# Os02g0666600 Os02g0666600 protein in Oryza sativa [Q6ESG7]

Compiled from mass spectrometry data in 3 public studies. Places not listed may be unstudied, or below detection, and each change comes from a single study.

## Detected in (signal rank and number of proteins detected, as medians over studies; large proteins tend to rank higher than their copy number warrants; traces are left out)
shoot (Oryza sativa with Rhizoctonia solani) [#3000 of 4300 (1 study)]
shoot [#3000 of 4300 (1 study)]
leaf [#3800 of 6200 (1 study)]

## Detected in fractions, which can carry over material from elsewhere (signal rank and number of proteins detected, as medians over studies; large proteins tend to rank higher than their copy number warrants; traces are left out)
shoot, extracellular vesicles [#1100 of 3900 (1 study)]

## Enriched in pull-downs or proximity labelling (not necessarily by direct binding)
pull-downs from native extracts of 2-week-old rice seedlings | pull-down from GPX1-overexpressing line vs wild type | 6.8x (n=3)